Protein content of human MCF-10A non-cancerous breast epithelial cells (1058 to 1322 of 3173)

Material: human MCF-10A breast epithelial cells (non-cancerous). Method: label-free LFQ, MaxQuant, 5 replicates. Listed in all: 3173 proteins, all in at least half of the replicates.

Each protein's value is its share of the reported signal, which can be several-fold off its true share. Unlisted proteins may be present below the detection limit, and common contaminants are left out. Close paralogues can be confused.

gene name	accession	name	share (%)
STMN1	P16949	Stathmin	0.016
PCYOX1	Q9UHG3	Prenylcysteine oxidase 1	0.015
EIF3M	Q7L2H7	Eukaryotic translation initiation factor 3 subunit M	0.015
NDUFB9	Q9Y6M9	NADH dehydrogenase [ubiquinone] 1 beta subcomplex subunit 9	0.015
THRAP3	Q9Y2W1	Thyroid hormone receptor-associated protein 3	0.015
GLRX3	O76003	Glutaredoxin-3	0.015
DNAJA1	P31689	DnaJ homolog subfamily A member 1	0.015
EIF5	P55010	Eukaryotic translation initiation factor 5	0.015
CERS2	Q96G23	Ceramide synthase 2	0.015
TMA7/TMA7B	Q9Y2S6	Translation machinery-associated protein 7	0.015
TOMM70	O94826	Mitochondrial import receptor subunit TOM70	0.015
PON2	Q15165	Serum paraoxonase/arylesterase 2	0.015
MACF1	Q9UPN3	Microtubule-actin cross-linking factor 1, isoforms 1/2/3/4/5	0.015
PAFAH1B3	Q15102	Platelet-activating factor acetylhydrolase IB subunit alpha1	0.015
SAMD9	Q5K651	Sterile alpha motif domain-containing protein 9	0.015
NDUFV1	P49821	NADH dehydrogenase [ubiquinone] flavoprotein 1, mitochondrial	0.015
G6PD	P11413	Glucose-6-phosphate 1-dehydrogenase	0.015
NUDT21	O43809	Cleavage and polyadenylation specificity factor subunit 5	0.015
DDB1	Q16531	DNA damage-binding protein 1	0.015
F11R	Q9Y624	Junctional adhesion molecule A	0.015
LAP3	P28838	Cytosol aminopeptidase	0.015
USP7	Q93009	Ubiquitin carboxyl-terminal hydrolase 7	0.015
GAR1	Q9NY12	H/ACA ribonucleoprotein complex subunit 1	0.015
RAP1GDS1	P52306	Rap1 GTPase-GDP dissociation stimulator 1	0.015
SRRM2	Q9UQ35	Serine/arginine repetitive matrix protein 2	0.015
CA12	O43570	Carbonic anhydrase 12	0.015
ERGIC1	Q969X5	Endoplasmic reticulum-Golgi intermediate compartment protein 1	0.015
EFTUD2	Q15029	116 kDa U5 small nuclear ribonucleoprotein component	0.015
EIF3K	Q9UBQ5	Eukaryotic translation initiation factor 3 subunit K	0.015
MYDGF	Q969H8	Myeloid-derived growth factor	0.015
DHCR7	Q9UBM7	7-dehydrocholesterol reductase	0.015
GNPNAT1	Q96EK6	Glucosamine 6-phosphate N-acetyltransferase	0.015
TWF2	Q6IBS0	Twinfilin-2	0.015
SRPRB	Q9Y5M8	Signal recognition particle receptor subunit beta	0.015
PSMD12	O00232	26S proteasome non-ATPase regulatory subunit 12	0.015
NDUFA13	Q9P0J0	NADH dehydrogenase [ubiquinone] 1 alpha subcomplex subunit 13	0.015
HNRNPUL1	Q9BUJ2	Heterogeneous nuclear ribonucleoprotein U-like protein 1	0.015
CPPED1	Q9BRF8	Serine/threonine-protein phosphatase CPPED1	0.015
HEBP1	Q9NRV9	Heme-binding protein 1	0.015
TRIM16	O95361	Tripartite motif-containing protein 16	0.015
RBM12	Q9NTZ6	RNA-binding protein 12	0.015
SSR1	P43307	Translocon-associated protein subunit alpha	0.015
NHERF1	O14745	Na(+)/H(+) exchange regulatory cofactor NHE-RF1	0.015
HDAC2	Q92769	Histone deacetylase 2	0.015
NUDT5	Q9UKK9	ADP-sugar pyrophosphatase	0.015
AP1B1	Q10567	AP-1 complex subunit beta-1	0.015
ADIRF	Q15847	Adipogenesis regulatory factor	0.015
AIMP2	Q13155	Aminoacyl tRNA synthase complex-interacting multifunctional protein 2	0.015
USO1	O60763	General vesicular transport factor p115	0.015
PACSIN2	Q9UNF0	Protein kinase C and casein kinase substrate in neurons protein 2	0.015
TMED7	Q9Y3B3	Transmembrane emp24 domain-containing protein 7	0.015
MT-ATP8	P03928	ATP synthase F(0) complex subunit 8	0.015
LYPD3	O95274	Ly6/PLAUR domain-containing protein 3	0.015
EPHX1	P07099	Epoxide hydrolase 1	0.015
ALDH3A2	P51648	Aldehyde dehydrogenase family 3 member A2	0.015
PRXL2A	Q9BRX8	Peroxiredoxin-like 2A	0.015
RAC2	P15153	Ras-related C3 botulinum toxin substrate 2	0.015
ALDH9A1	P49189	4-trimethylaminobutyraldehyde dehydrogenase	0.015
COX5B	P10606	Cytochrome c oxidase subunit 5B, mitochondrial	0.015
DIABLO	Q9NR28	Diablo IAP-binding mitochondrial protein	0.015
P4HA2	O15460	Prolyl 4-hydroxylase subunit alpha-2	0.015
PPME1	Q9Y570	Protein phosphatase methylesterase 1	0.015
NDUFS3	O75489	NADH dehydrogenase [ubiquinone] iron-sulfur protein 3, mitochondrial	0.015
SLK	Q9H2G2	STE20-like serine/threonine-protein kinase	0.015
PTPN1	P18031	Tyrosine-protein phosphatase non-receptor type 1	0.015
PITPNB	P48739	Phosphatidylinositol transfer protein beta isoform	0.015
OXSR1	O95747	Serine/threonine-protein kinase OSR1	0.014
RRP12	Q5JTH9	RRP12-like protein	0.014
CHMP4B	Q9H444	Charged multivesicular body protein 4b	0.014
RBM14	Q96PK6	RNA-binding protein 14	0.014
MAT2B	Q9NZL9	Methionine adenosyltransferase 2 subunit beta	0.014
SPR	P35270	Sepiapterin reductase	0.014
ITPA	Q9BY32	Inosine triphosphate pyrophosphatase	0.014
PSMD6	Q15008	26S proteasome non-ATPase regulatory subunit 6	0.014
SCCPDH	Q8NBX0	Saccharopine dehydrogenase-like oxidoreductase	0.014
PPT1	P50897	Palmitoyl-protein thioesterase 1	0.014
PFKM	P08237	ATP-dependent 6-phosphofructokinase, muscle type	0.014
MIX23	Q4VC31	Protein MIX23	0.014
TMSB4X	P62328	Thymosin beta-4	0.014
DNM1L	O00429	Dynamin-1-like protein	0.014
SARNP	P82979	SAP domain-containing ribonucleoprotein	0.014
AFG3L2	Q9Y4W6	Mitochondrial inner membrane m-AAA protease component AFG3L2	0.014
TRIM25	Q14258	E3 ubiquitin/ISG15 ligase TRIM25	0.014
SEC22B	O75396	Vesicle-trafficking protein SEC22b	0.014
NDUFB10	O96000	NADH dehydrogenase [ubiquinone] 1 beta subcomplex subunit 10	0.014
PFAS	O15067	Phosphoribosylformylglycinamidine synthase	0.014
HDHD5	Q9BXW7	Haloacid dehalogenase-like hydrolase domain-containing 5	0.014
PSMD8	P48556	26S proteasome non-ATPase regulatory subunit 8	0.014
B4DNW8	B4DNW8	cDNA FLJ59216, highly similar to Arachidonate 15-lipoxygenase type II	0.014
NDUFB11	Q9NX14	NADH dehydrogenase [ubiquinone] 1 beta subcomplex subunit 11, mitochondrial	0.014
PLOD3	O60568	Multifunctional procollagen lysine hydroxylase and glycosyltransferase LH3	0.014
EIF4E	P06730	Eukaryotic translation initiation factor 4E	0.014
BTF3L4	Q96K17	Transcription factor BTF3 homolog 4	0.014
NUP93	Q8N1F7	Nuclear pore complex protein Nup93	0.014
RDX	P35241	Radixin	0.014
PSMD5	Q16401	26S proteasome non-ATPase regulatory subunit 5	0.014
DYNC1LI2	O43237	Cytoplasmic dynein 1 light intermediate chain 2	0.014
SERPINA3	P01011	Alpha-1-antichymotrypsin	0.014
RBM8A	Q9Y5S9	RNA-binding protein 8A	0.014
TLR3	O15455	Toll-like receptor 3	0.014
LMNB2	Q03252	Lamin-B2	0.014
SEPTIN10	Q9P0V9	Septin-10	0.014
CSNK2B	P67870	Casein kinase II subunit beta	0.014
C3	P01024	Complement C3	0.014
CHD4	Q14839	Chromodomain-helicase-DNA-binding protein 4	0.014
NDUFA10	O95299	NADH dehydrogenase [ubiquinone] 1 alpha subcomplex subunit 10, mitochondrial	0.014
FUBP3	Q96I24	Far upstream element-binding protein 3	0.014
SCAMP1	O15126	Secretory carrier-associated membrane protein 1	0.014
TBC1D2	Q9BYX2	TBC1 domain family member 2A	0.014
BCL10	O95999	B-cell lymphoma/leukemia 10	0.014
TNPO1	Q92973	Transportin-1	0.014
EML2	O95834	Echinoderm microtubule-associated protein-like 2	0.014
MVK	Q03426	Mevalonate kinase	0.014
METAP2	P50579	Methionine aminopeptidase 2	0.014
YARS1	P54577	Tyrosine--tRNA ligase, cytoplasmic	0.014
EIF3H	O15372	Eukaryotic translation initiation factor 3 subunit H	0.014
DEK	P35659	Protein DEK	0.014
LAMP2	P13473	Lysosome-associated membrane glycoprotein 2	0.014
PTPA	Q15257	Serine/threonine-protein phosphatase 2A activator	0.014
VAPB	O95292	Vesicle-associated membrane protein-associated protein B/C	0.014
EDF1	O60869	Endothelial differentiation-related factor 1	0.014
COPE	O14579	Coatomer subunit epsilon	0.014
NOC3L	Q8WTT2	Nucleolar complex protein 3 homolog	0.014
FAF2	Q96CS3	FAS-associated factor 2	0.014
NUCB1	Q02818	Nucleobindin-1	0.014
ACAA1	P09110	3-ketoacyl-CoA thiolase, peroxisomal	0.014
PSMD7	P51665	26S proteasome non-ATPase regulatory subunit 7	0.013
SMAP	O00193	Small acidic protein	0.013
MPST	P25325	3-mercaptopyruvate sulfurtransferase	0.013
UBAP2L	Q14157	Ubiquitin-associated protein 2-like	0.013
ATP1B3	P54709	Sodium/potassium-transporting ATPase subunit beta-3	0.013
SF3B1	O75533	Splicing factor 3B subunit 1	0.013
ACP1	P24666	Low molecular weight phosphotyrosine protein phosphatase	0.013
TFAM	Q00059	Transcription factor A, mitochondrial	0.013
FAM120A	Q9NZB2	Constitutive coactivator of PPAR-gamma-like protein 1	0.013
UAP1	Q16222	UDP-N-acetylhexosamine pyrophosphorylase	0.013
DARS2	Q6PI48	Aspartate--tRNA ligase, mitochondrial	0.013
GRPEL1	Q9HAV7	GrpE protein homolog 1, mitochondrial	0.013
PPP3CA	Q08209	Protein phosphatase 3 catalytic subunit alpha	0.013
MANF	P55145	Mesencephalic astrocyte-derived neurotrophic factor	0.013
PPIL1	Q9Y3C6	Peptidyl-prolyl cis-trans isomerase-like 1	0.013
DHCR24	Q15392	Delta(24)-sterol reductase	0.013
UCHL5	Q9Y5K5	Ubiquitin carboxyl-terminal hydrolase isozyme L5	0.013
RO60	P10155	RNA-binding protein RO60	0.013
PSMB8	P28062	Proteasome subunit beta type-8	0.013
TAX1BP3	O14907	Tax1-binding protein 3	0.013
BZW2	Q9Y6E2	eIF5-mimic protein 1	0.013
ERLIN2	O94905	Erlin-2	0.013
CYB5A	P00167	Cytochrome b5	0.013
DNMT1	P26358	DNA (cytosine-5)-methyltransferase 1	0.013
SGTA	O43765	Small glutamine-rich tetratricopeptide repeat-containing protein alpha	0.013
LDLR	P01130	Low-density lipoprotein receptor	0.013
PFDN2	Q9UHV9	Prefoldin subunit 2	0.013
DNAJA2	O60884	DnaJ homolog subfamily A member 2	0.013
RPA2	P15927	Replication protein A 32 kDa subunit	0.013
CTSZ	Q9UBR2	Cathepsin Z	0.013
RTRAF	Q9Y224	RNA transcription, translation and transport factor protein	0.013
SAFB	Q15424	Scaffold attachment factor B1	0.013
DHRS7	Q9Y394	Dehydrogenase/reductase SDR family member 7	0.013
NSDHL	Q15738	Sterol-4-alpha-carboxylate 3-dehydrogenase, decarboxylating	0.013
NOLC1	Q14978	Nucleolar and coiled-body phosphoprotein 1	0.013
AP1G1	O43747	AP-1 complex subunit gamma-1	0.013
NDUFS8	O00217	NADH dehydrogenase [ubiquinone] iron-sulfur protein 8, mitochondrial	0.013
FDFT1	P37268	Squalene synthase	0.013
NCKAP1	Q9Y2A7	Nck-associated protein 1	0.013
SUPT16H	Q9Y5B9	FACT complex subunit SPT16	0.013
CHCHD3	Q9NX63	MICOS complex subunit MIC19	0.013
GCN1	Q92616	Stalled ribosome sensor GCN1	0.013
ATP6V1E1	P36543	V-type proton ATPase subunit E 1	0.013
CAD	P27708	Multifunctional protein CAD	0.013
NOMO1	Q15155	BOS complex subunit NOMO1	0.013
GSS	P48637	Glutathione synthetase	0.013
NQO1	P15559	NAD(P)H dehydrogenase [quinone] 1	0.013
NSFL1C	Q9UNZ2	NSFL1 cofactor p47	0.013
OCIAD2	Q56VL3	OCIA domain-containing protein 2	0.013
IDH3B	O43837	Isocitrate dehydrogenase [NAD] subunit beta, mitochondrial	0.013
HMGCL	P35914	Hydroxymethylglutaryl-CoA lyase, mitochondrial	0.013
HSPA4L	O95757	Heat shock 70 kDa protein 4L	0.013
ARHGEF37	A1IGU5	Rho guanine nucleotide exchange factor 37	0.013
Q59FZ8	Q59FZ8	LIM and SH3 domain protein 1	0.013
BCL2L13	Q9BXK5	Bcl-2-like protein 13	0.013
RAB35	Q15286	Ras-related protein Rab-35	0.013
SEC23IP	Q9Y6Y8	SEC23-interacting protein	0.013
VPS28	Q9UK41	Vacuolar protein sorting-associated protein 28 homolog	0.013
KPNA4	O00629	Importin subunit alpha-3	0.013
UMPS	P11172	Uridine 5'-monophosphate synthase	0.013
ALDH16A1	Q8IZ83	Aldehyde dehydrogenase family 16 member A1	0.013
TMT1A	Q9H8H3	Thiol S-methyltransferase TMT1A	0.012
PRKAR2A	P13861	cAMP-dependent protein kinase type II-alpha regulatory subunit	0.012
HPCAL1	P37235	Hippocalcin-like protein 1	0.012
RRAS	P10301	Ras-related protein R-Ras	0.012
CARS1	P49589	Cysteine--tRNA ligase, cytoplasmic	0.012
SRP68	Q9UHB9	Signal recognition particle subunit SRP68	0.012
NT5E	P21589	5'-nucleotidase	0.012
SNRPB2	P08579	U2 small nuclear ribonucleoprotein B''	0.012
SELENBP1	Q13228	Methanethiol oxidase	0.012
APEH	P13798	Acylamino-acid-releasing enzyme	0.012
CPT1A	P50416	Carnitine O-palmitoyltransferase 1, liver isoform	0.012
HUWE1	Q7Z6Z7	E3 ubiquitin-protein ligase HUWE1	0.012
MAOB	P27338	Amine oxidase [flavin-containing] B	0.012
MESD	Q14696	LRP chaperone MESD	0.012
PUF60	E9PQ56	Poly(U)-binding-splicing factor PUF60	0.012
BCLAF1	Q9NYF8	Bcl-2-associated transcription factor 1	0.012
SEPTIN8	Q92599	Septin-8	0.012
H1-1	Q02539	Histone H1.1	0.012
UCHL3	P15374	Ubiquitin carboxyl-terminal hydrolase isozyme L3	0.012
AGK	Q53H12	Acylglycerol kinase, mitochondrial	0.012
SAE1	Q9UBE0	SUMO-activating enzyme subunit 1	0.012
MAPK1	P28482	Mitogen-activated protein kinase 1	0.012
ABI1	Q8IZP0	Abl interactor 1	0.012
CCAR2	Q8N163	Cell cycle and apoptosis regulator protein 2	0.012
TJP2	Q9UDY2	Tight junction protein 2	0.012
SNX6	Q9UNH7	Sorting nexin-6	0.012
COPS3	Q9UNS2	COP9 signalosome complex subunit 3	0.012
ZMPSTE24	O75844	CAAX prenyl protease 1 homolog	0.012
TECR	Q9NZ01	Very-long-chain enoyl-CoA reductase	0.012
SBDS	Q9Y3A5	Ribosome maturation protein SBDS	0.012
MAPK15	Q8TD08	Mitogen-activated protein kinase 15	0.012
UBE2K	P61086	Ubiquitin-conjugating enzyme E2 K	0.012
HLA-A	P04439	HLA class I histocompatibility antigen, A alpha chain	0.012
DPY30	Q9C005	Protein dpy-30 homolog	0.012
MBNL1	Q9NR56	Muscleblind-like protein 1	0.012
NOL3	O60936	Nucleolar protein 3	0.012
UQCR10	Q9UDW1	Cytochrome b-c1 complex subunit 9	0.012
NDUFS2	O75306	NADH dehydrogenase [ubiquinone] iron-sulfur protein 2, mitochondrial	0.012
PRSS8	Q16651	Prostasin	0.012
ILVBL	A1L0T0	2-hydroxyacyl-CoA lyase 2	0.012
SNRPA1	P09661	U2 small nuclear ribonucleoprotein A'	0.012
LIMA1	Q9UHB6	LIM domain and actin-binding protein 1	0.012
VBP1	P61758	Prefoldin subunit 3	0.012
EMD	P50402	Emerin	0.012
ACSF2	Q96CM8	Medium-chain acyl-CoA ligase ACSF2, mitochondrial	0.012
LPP	Q93052	Lipoma-preferred partner	0.012
BDH1	Q02338	D-beta-hydroxybutyrate dehydrogenase, mitochondrial	0.012
PURA	Q00577	Transcriptional activator protein Pur-alpha	0.012
SNRNP200	O75643	U5 small nuclear ribonucleoprotein 200 kDa helicase	0.012
MYO1B	O43795	Unconventional myosin-Ib	0.012
GLG1	Q92896	Golgi apparatus protein 1	0.012
AP1M1	Q9BXS5	AP-1 complex subunit mu-1	0.012
PPIC	P45877	Peptidyl-prolyl cis-trans isomerase C	0.012
ELOVL1	Q9BW60	Very long chain fatty acid elongase 1	0.012
B4DH07	B4DH07	Presequence protease, mitochondrial	0.012
INF2	Q27J81	Inverted formin-2	0.012
OSTF1	Q92882	Osteoclast-stimulating factor 1	0.012
TOMM40	O96008	Mitochondrial import receptor subunit TOM40 homolog	0.012
SRP72	O76094	Signal recognition particle subunit SRP72	0.012
BID	P55957	BH3-interacting domain death agonist	0.012
DKC1	O60832	H/ACA ribonucleoprotein complex subunit DKC1	0.012
SF3A1	Q15459	Splicing factor 3A subunit 1	0.012
COLGALT1	Q8NBJ5	Procollagen galactosyltransferase 1	0.012
TOP1	P11387	DNA topoisomerase 1	0.012
DDX46	A0A0C4DG89	Probable ATP-dependent RNA helicase DDX46	0.012
NDUFA8	P51970	NADH dehydrogenase [ubiquinone] 1 alpha subcomplex subunit 8	0.012
ACTL6A	O96019	Actin-like protein 6A	0.012
PEX11B	O96011	Peroxisomal membrane protein 11B	0.012
SEC23B	Q15437	Protein transport protein Sec23B	0.012
METAP1	P53582	Methionine aminopeptidase 1	0.012
WDR77	Q9BQA1	Methylosome protein WDR77	0.012
PABPC4	Q13310	Polyadenylate-binding protein 4	0.012
PSMF1	Q92530	Proteasome inhibitor PI31 subunit	0.012
WASF2	Q9Y6W5	Actin-binding protein WASF2	0.012
COPZ1	P61923	Coatomer subunit zeta-1	0.012
GM2A	P17900	Ganglioside GM2 activator	0.012
ADI1	Q9BV57	Acireductone dioxygenase	0.012
CPT2	P23786	Carnitine O-palmitoyltransferase 2, mitochondrial	0.012